TGGT1_261250 (Histone H2A), Toxoplasma gondii

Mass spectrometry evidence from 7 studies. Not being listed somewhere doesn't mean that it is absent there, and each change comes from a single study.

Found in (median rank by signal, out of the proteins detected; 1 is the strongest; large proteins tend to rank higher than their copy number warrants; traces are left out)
  cultured cells; no. 31 of 2600 (1 study)
  tachyzoites; no. 550 of 4400 (3 studies, 31 to 700)

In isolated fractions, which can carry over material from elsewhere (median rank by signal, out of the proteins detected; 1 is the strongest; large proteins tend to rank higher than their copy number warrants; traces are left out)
  tachyzoites, cytoskeleton; no. 82 of 980 (1 study)
  tachyzoites, ectosomes; no. 50 of 230 (1 study)

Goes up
  cultured human cells | Toxoplasma gondii infection vs uninfected | quantified only in infected (n=6)